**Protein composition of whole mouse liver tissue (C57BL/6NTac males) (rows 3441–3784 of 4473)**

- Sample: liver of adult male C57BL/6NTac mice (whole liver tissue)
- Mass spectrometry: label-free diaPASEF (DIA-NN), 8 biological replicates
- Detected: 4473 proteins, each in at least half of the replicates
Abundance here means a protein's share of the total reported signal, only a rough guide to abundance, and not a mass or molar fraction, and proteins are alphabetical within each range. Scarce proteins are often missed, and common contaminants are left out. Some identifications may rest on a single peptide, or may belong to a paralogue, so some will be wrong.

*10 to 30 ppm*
- Aagab, Alpha- and gamma-adaptin-binding protein p34
- Abce1, ATP-binding cassette sub-family E member 1
- Abhd6, Monoacylglycerol lipase ABHD6
- Acot12, Acetyl-coenzyme A thioesterase
- Actbl2, Beta-actin-like protein 2
- Actr1a, Alpha-centractin
- Aebp1, Adipocyte enhancer-binding protein 1
- Agfg2, Arf-GAP domain and FG repeat-containing protein 2
- Aimp2, Aminoacyl tRNA synthase complex-interacting multifunctional protein 2
- Aldh16a1, Aldehyde dehydrogenase family 16 member A1
- Aldoc, Fructose-bisphosphate aldolase C
- Angptl4, Angiopoietin-related protein 4
- Ankle2, Ankyrin repeat and LEM domain-containing protein 2
- Aox1, Aldehyde oxidase 1
- Ap1m1, AP-1 complex subunit mu-1
- Ap2b1, AP-2 complex subunit beta
- Apmap, Adipocyte plasma membrane-associated protein
- Arf4, ADP-ribosylation factor 4
- Arf6, ADP-ribosylation factor 6
- Arhgap21, Rho GTPase-activating protein 21
- Arhgap42, Rho GTPase-activating protein 42
- Arhgef16, Rho guanine nucleotide exchange factor 16
- Arhgef7, Rho guanine nucleotide exchange factor 7
- Arl15, ADP-ribosylation factor-like protein 15
- Art4, Ecto-ADP-ribosyltransferase 4
- Arvcf, Splicing regulator ARVCF
- Ascc2, Activating signal cointegrator 1 complex subunit 2
- Atp6v0a1, V-type proton ATPase 116 kDa subunit a 1
- Atp6v1b2, V-type proton ATPase subunit B, brain isoform
- Atrn, Attractin
- Atxn1l, Ataxin-1-like
- Azi2, 5-azacytidine-induced protein 2
- Bak1, Bcl-2 homologous antagonist/killer
- Bbx, HMG box transcription factor BBX
- Bltp3b, Bridge-like lipid transfer protein family member 3B
- Bod1, Biorientation of chromosomes in cell division protein 1
- Brap, BRCA1-associated protein
- C9, Complement component C9
- Cadm3, Cell adhesion molecule 3
- Cadm4, Cell adhesion molecule 4
- Carmil1, F-actin-uncapping protein LRRC16A
- Casp6, Caspase-6
- Cbr4, 3-oxoacyl-[acyl-carrier-protein] reductase
- Cc2d1b, Coiled-coil and C2 domain-containing protein 1B
- Ccdc174, Coiled-coil domain-containing protein 174
- Ccdc85c, Coiled-coil domain-containing protein 85C
- Cd151, CD151 antigen
- Cd300a, CMRF35-like molecule 8
- Cd59a, CD59A glycoprotein
- Cdc42bpb, Serine/threonine-protein kinase MRCK beta
- Cdk2ap1, Cyclin-dependent kinase 2-associated protein 1
- Cfap36, Cilia- and flagella-associated protein 36
- Cfb, Complement factor B
- Chlsn, Cholesin
- Cib1, Calcium and integrin-binding protein 1
- Cir1, Corepressor interacting with RBPJ 1
- Ckap5, Cytoskeleton-associated protein 5
- Clic3, Chloride intracellular channel protein 3
- Cmas, N-acylneuraminate cytidylyltransferase
- Cmpk2, UMP-CMP kinase 2, mitochondrial
- Cnst, Consortin
- Cog2, Conserved oligomeric Golgi complex subunit 2
- Cog4, Conserved oligomeric Golgi complex subunit 4
- Commd1, COMM domain-containing protein 1
- Cops5, COP9 signalosome complex subunit 5
- Coq5, 2-methoxy-6-polyprenyl-1,4-benzoquinol methylase, mitochondrial
- Coq6, Ubiquinone biosynthesis monooxygenase COQ6, mitochondrial
- Cox20, Cytochrome c oxidase assembly protein COX20, mitochondrial
- Cox7c, Cytochrome c oxidase subunit 7C, mitochondrial
- Crb3, Protein crumbs homolog 3
- Crlf2, Cytokine receptor-like factor 2
- Cryl1, Lambda-crystallin homolog
- Csk, Tyrosine-protein kinase CSK
- Csnk2a1, Casein kinase II subunit alpha
- Dazap1, DAZ-associated protein 1
- Dcakd, Dephospho-CoA kinase domain-containing protein
- Dctn1, Dynactin subunit 1
- Ddx3x, ATP-dependent RNA helicase DDX3X
- Defa20, Alpha-defensin 20
- Dennd4c, DENN domain-containing protein 4C
- Dgcr8, Microprocessor complex subunit DGCR8
- Dhcr24, Delta(24)-sterol reductase
- Dhrs7b, Dehydrogenase/reductase SDR family member 7B
- Dido1, Death-inducer obliterator 1
- Dkc1, H/ACA ribonucleoprotein complex subunit DKC1
- Dnajb14, DnaJ homolog subfamily B member 14
- Dock1, Dedicator of cytokinesis protein 1
- Efcab14, EF-hand calcium-binding domain-containing protein 14
- Eif3m, Eukaryotic translation initiation factor 3 subunit M
- Elavl1, ELAV-like protein 1
- Emc2, ER membrane protein complex subunit 2
- Eml4, Echinoderm microtubule-associated protein-like 4
- Enoph1, Enolase-phosphatase E1
- Entr1, Endosome-associated-trafficking regulator 1
- Epb41l5, Band 4.1-like protein 5
- Erlin2, Erlin-2
- Ermp1, Endoplasmic reticulum metallopeptidase 1
- Ero1b, ERO1-like protein beta
- Fabp7, Fatty acid-binding protein, brain
- Fads1, Acyl-CoA (8-3)-desaturase
- Fam210b, Protein FAM210B, mitochondrial
- Farp1, FERM, ARHGEF and pleckstrin domain-containing protein 1
- Farp2, FERM, ARHGEF and pleckstrin domain-containing protein 2
- Farsa, Phenylalanine--tRNA ligase alpha subunit
- Fbxo7, F-box only protein 7
- Fcn1, Ficolin-1
- Fhl2, Four and a half LIM domains protein 2
- Fis1, Mitochondrial fission 1 protein
- Flad1, FAD synthase
- Flot2, Flotillin-2
- Fsaf1, 40S small subunit processome assembly factor 1
- Fstl1, Follistatin-related protein 1
- Gale, UDP-glucose 4-epimerase
- Gars1, Glycine--tRNA ligase
- Gatd1, Glutamine amidotransferase-like class 1 domain-containing protein 1
- Gba1, Lysosomal acid glucosylceramidase
- Gca, Grancalcin
- Gemin6, Gem-associated protein 6
- Gmppb, Mannose-1-phosphate guanylyltransferase catalytic subunit beta
- Gnb2, Guanine nucleotide-binding protein G(I)/G(S)/G(T) subunit beta-2
- Golm1, Golgi membrane protein 1
- Golph3l, Golgi phosphoprotein 3-like
- Gpatch2, G patch domain-containing protein 2
- Gps1, COP9 signalosome complex subunit 1
- Gsn, Gelsolin
- Gstm5, Glutathione S-transferase Mu 5
- Gtf2e1, General transcription factor IIE subunit 1
- Gtf3c2, General transcription factor 3C polypeptide 2
- H2-Ab1, H-2 class II histocompatibility antigen, A beta chain
- Hacd3, Very-long-chain (3R)-3-hydroxyacyl-CoA dehydratase 3
- Hdhd5, Haloacid dehalogenase-like hydrolase domain-containing 5
- Heatr3, HEAT repeat-containing protein 3
- Hexim2, Protein HEXIM2
- Hmbs, Porphobilinogen deaminase
- Hnrnpa0, Heterogeneous nuclear ribonucleoprotein A0
- Hpgd, 15-hydroxyprostaglandin dehydrogenase [NAD(+)]
- Hs1bp3, HCLS1-binding protein 3
- Hycc2, Hyccin 2
- Ifi27l2b, Interferon alpha-inducible protein 27-like protein 2B
- Ighg2b, Immunoglobulin heavy constant gamma 2B
- Ilf3, Interleukin enhancer-binding factor 3
- Ing4, Inhibitor of growth protein 4
- Inppl1, Phosphatidylinositol 3,4,5-trisphosphate 5-phosphatase 2
- Ipo5, Importin-5
- Isca1, Iron-sulfur cluster assembly 1 homolog, mitochondrial
- Itfg1, T-cell immunomodulatory protein
- Jcad, Junctional cadherin 5-associated protein
- Jmy, Junction-mediating and -regulatory protein
- Jup, Junction plakoglobin
- Kdf1, Keratinocyte differentiation factor 1
- Kif13a, Kinesin-like protein KIF13A
- Kif1c/Kif1a/Kif1b, Kinesin-like protein KIF1C
- Kmt2d, Histone-lysine N-methyltransferase 2D
- Krcc1, Lysine-rich coiled-coil protein 1
- Kti12, Protein KTI12 homolog
- Lamb1, Laminin subunit beta-1
- Lamb2, Laminin subunit beta-2
- Larp7, La-related protein 7
- Lcp2, Lymphocyte cytosolic protein 2
- Lin52, Protein lin-52 homolog
- Lmbrd1, Lysosomal cobalamin transport escort protein LMBD1
- Lnpk, Endoplasmic reticulum junction formation protein lunapark
- Lpcat3, Lysophospholipid acyltransferase 5
- Lyrm9, LYR motif-containing protein 9
- Lzts3, Leucine zipper putative tumor suppressor 3
- Map2, Microtubule-associated protein 2
- Mapre2, Microtubule-associated protein RP/EB family member 2
- Med26, Mediator of RNA polymerase II transcription subunit 26
- Med7, Mediator of RNA polymerase II transcription subunit 7
- Mgll, Monoglyceride lipase
- Mgmt, Methylated-DNA--protein-cysteine methyltransferase
- Miga2, Mitoguardin 2
- Mlxipl, Carbohydrate-responsive element-binding protein
- Mmgt1, ER membrane protein complex subunit 5
- Mmrn2, Multimerin-2
- Mndal/Ifi204, Myeloid cell nuclear differentiation antigen-like protein
- Mrpl14, Large ribosomal subunit protein uL14m
- Mrpl16, Large ribosomal subunit protein uL16m
- Mrpl28, Large ribosomal subunit protein bL28m
- Mrpl38, Large ribosomal subunit protein mL38
- Mrpl9, Large ribosomal subunit protein bL9m
- Mrps15, Small ribosomal subunit protein uS15m
- Mrps26, Small ribosomal subunit protein mS26
- Mrps27, Small ribosomal subunit protein mS27
- Mrps33, Small ribosomal subunit protein mS33
- Msi2, RNA-binding protein Musashi homolog 2
- Mtx2, Metaxin-2
- Myef2, Myelin expression factor 2
- Myo1b, Unconventional myosin-Ib
- Naalad2, N-acetylated-alpha-linked acidic dipeptidase 2
- Naf1, H/ACA ribonucleoprotein complex non-core subunit NAF1
- Nagk, N-acetyl-D-glucosamine kinase
- Nat2, Arylamine N-acetyltransferase 2
- Ncln, BOS complex subunit NCLN
- Ncoa1, Nuclear receptor coactivator 1
- Ndufa11, NADH dehydrogenase [ubiquinone] 1 alpha subcomplex subunit 11
- Nedd4l, E3 ubiquitin-protein ligase NEDD4-like
- Neo1, Neogenin
- Nhlrc2, NHL repeat-containing protein 2
- Nmi, N-myc-interactor
- Nop10, H/ACA ribonucleoprotein complex subunit 3
- Npepl1, Probable aminopeptidase NPEPL1
- Nsun2, RNA cytosine C(5)-methyltransferase NSUN2
- Nudt1, Oxidized purine nucleoside triphosphate hydrolase
- Osbp, Oxysterol-binding protein 1
- Osgep, tRNA N6-adenosine threonylcarbamoyltransferase
- Palld, Palladin
- Pard3, Partitioning defective 3 homolog
- Parp4, Protein mono-ADP-ribosyltransferase PARP4
- Pcnt, Pericentrin
- Pdk1, [Pyruvate dehydrogenase (acetyl-transferring)] kinase isozyme 1, mitochondrial
- Pds5a, Sister chromatid cohesion protein PDS5 homolog A
- Pdzk1ip1, PDZK1-interacting protein 1
- Peak1, Inactive tyrosine-protein kinase PEAK1
- Pf4, Platelet factor 4
- Pfkfb1, 6-phosphofructo-2-kinase/fructose-2,6-bisphosphatase 1
- Pgm2, Phosphopentomutase
- Pik3r1, Phosphatidylinositol 3-kinase regulatory subunit alpha
- Pitpna, Phosphatidylinositol transfer protein alpha isoform
- Pitpnb, Phosphatidylinositol transfer protein beta isoform
- Pknox1, Homeobox protein PKNOX1
- Plcl2, Inactive phospholipase C-like protein 2
- Ppfia2, Liprin-alpha-2
- Ppp1r16a, Protein phosphatase 1 regulatory subunit 16A
- Ppp1r35, Protein phosphatase 1 regulatory subunit 35
- Ppp2r5a, Serine/threonine-protein phosphatase 2A 56 kDa regulatory subunit alpha isoform
- Pptc7, Protein phosphatase PTC7 homolog
- Prap1, Proline-rich acidic protein 1
- Prkrip1, PRKR-interacting protein 1
- Prodh2, Hydroxyproline dehydrogenase
- Prpf31, U4/U6 small nuclear ribonucleoprotein Prp31
- Prps1, Ribose-phosphate pyrophosphokinase 1
- Prpsap1, Phosphoribosyl pyrophosphate synthase-associated protein 1
- Psmb9, Proteasome subunit beta type-9
- Ptcd3, Small ribosomal subunit protein mS39
- Ptprc, Receptor-type tyrosine-protein phosphatase C
- Puf60, Poly(U)-binding-splicing factor PUF60
- Q9CWB7, Glutaredoxin-like protein C5orf63 homolog
- Q9D8L0, Uncharacterized protein C11orf52 homolog
- Rab11fip1, Rab11 family-interacting protein 1
- Rab11fip4, Rab11 family-interacting protein 4
- Rab5b, Ras-related protein Rab-5B
- Rala, Ras-related protein Ral-A
- Rap1gds1, Rap1 GTPase-GDP dissociation stimulator 1
- Rassf7, Ras association domain-containing protein 7
- Rbm20, RNA-binding protein 20
- Rbm47, RNA-binding protein 47
- Rbm5, RNA-binding protein 5
- Rc3h1, Roquin-1
- Rcc1, Regulator of chromosome condensation
- Reep3, Receptor expression-enhancing protein 3
- Rell1, RELT-like protein 1
- Retsat, All-trans-retinol 13,14-reductase
- Rfc4, Replication factor C subunit 4
- Rmdn1, Regulator of microtubule dynamics protein 1
- Rnf115, E3 ubiquitin-protein ligase RNF115
- Rnf214, RING finger protein 214
- Rnf4, E3 ubiquitin-protein ligase RNF4
- Rnmt, mRNA cap guanine-N(7) methyltransferase
- Rreb1, Ras-responsive element-binding protein 1
- Rsrp1, Arginine/serine-rich protein 1
- Rtf1, RNA polymerase-associated protein RTF1 homolog
- Rufy3, Protein RUFY3
- Rybp, RING1 and YY1-binding protein
- Scnm1, Sodium channel modifier 1
- Sec23ip, SEC23-interacting protein
- Sgcb, Beta-sarcoglycan
- Sh3bgrl2, SH3 domain-binding glutamic acid-rich-like protein 2
- She, SH2 domain-containing adapter protein E
- Shroom3, Protein Shroom3
- Sirt5, NAD-dependent protein deacylase sirtuin-5, mitochondrial
- Slc22a7, Solute carrier family 22 member 7
- Slc2a9, Solute carrier family 2, facilitated glucose transporter member 9
- Slc30a1, Proton-coupled zinc antiporter SLC30A1
- Slc38a4, Sodium-coupled neutral amino acid transporter 4
- Slk, STE20-like serine/threonine-protein kinase
- Smarce1, SWI/SNF-related matrix-associated actin-dependent regulator of chromatin subfamily E member 1
- Smg6, Telomerase-binding protein EST1A
- Snrpg, Small nuclear ribonucleoprotein G
- Sparcl1, SPARC-like protein 1
- Spats2, Spermatogenesis-associated serine-rich protein 2
- Spcs1, Signal peptidase complex subunit 1
- Specc1, Cytospin-B
- Spen, Msx2-interacting protein
- Spry4, Protein sprouty homolog 4
- Srpra, Signal recognition particle receptor subunit alpha
- Ss18l1, Calcium-responsive transactivator
- Stat5a/Stat5b, Signal transducer and activator of transcription 5A
- Stk3/Stk4, Serine/threonine-protein kinase 3
- Stom, Stomatin
- Strn, Striatin
- Sult1b1, Sulfotransferase 1B1
- Svip, Small VCP/p97-interacting protein
- Sympk, Symplekin
- Syne2, Nesprin-2
- Synm, Synemin
- Tat, Tyrosine aminotransferase
- Tdp2, Tyrosyl-DNA phosphodiesterase 2
- Tex2, Testis-expressed protein 2
- Them4, Acyl-coenzyme A thioesterase THEM4
- Thoc2, THO complex subunit 2
- Tiam2, Rho guanine nucleotide exchange factor TIAM2
- Timm17b, Mitochondrial import inner membrane translocase subunit Tim17-B
- Timm22, Mitochondrial import inner membrane translocase subunit Tim22
- Tjap1, Tight junction-associated protein 1
- Tjp3, Tight junction protein ZO-3
- Tln2, Talin-2
- Tm9sf2, Transmembrane 9 superfamily member 2
- Tm9sf4, Transmembrane 9 superfamily member 4
- Tmem126a, Transmembrane protein 126A
- Tmem14c, Transmembrane protein 14C
- Tmem30b, Cell cycle control protein 50B
- Tmem9b, Transmembrane protein 9B
- Tmx3, Protein disulfide-isomerase TMX3
- Tomm34, Mitochondrial import receptor subunit TOM34
- Tomm5, Mitochondrial import receptor subunit TOM5 homolog
- Tp53bp1, TP53-binding protein 1
- Tppp3, Tubulin polymerization-promoting protein family member 3
- Tut7, Terminal uridylyltransferase 7
- Tysnd1, Peroxisomal leader peptide-processing protease
- Uaca, Uveal autoantigen with coiled-coil domains and ankyrin repeats
- Ubp1, Upstream-binding protein 1
- Unc119b, Protein unc-119 homolog B
- Unkl, Putative E3 ubiquitin-protein ligase UNKL
- Urm1, Ubiquitin-related modifier 1
- Usp24, Ubiquitin carboxyl-terminal hydrolase 24
- Vps29, Vacuolar protein sorting-associated protein 29
- Vps36, Vacuolar protein-sorting-associated protein 36
- Vps37b, Vacuolar protein sorting-associated protein 37B
- Wac, WW domain-containing adapter protein with coiled-coil
- Wapl, Wings apart-like protein homolog
- Xpnpep1, Xaa-Pro aminopeptidase 1
- Yif1a, Protein YIF1A
- Ythdf1, YTH domain-containing family protein 1
- Zbtb20, Zinc finger and BTB domain-containing protein 20
- Zc3h10, Zinc finger CCCH domain-containing protein 10
- Zcchc24, Zinc finger CCHC domain-containing protein 24
- Zeb1, Zinc finger E-box-binding homeobox 1
- Zeb2, Zinc finger E-box-binding homeobox 2
- Zfp36l2/Zfp36l1, mRNA decay activator protein ZFP36L2
- Zfr, Zinc finger RNA-binding protein
- Znf219, Zinc finger protein 219
- Znf24, Zinc finger protein 24
- Znf592, Zinc finger protein 592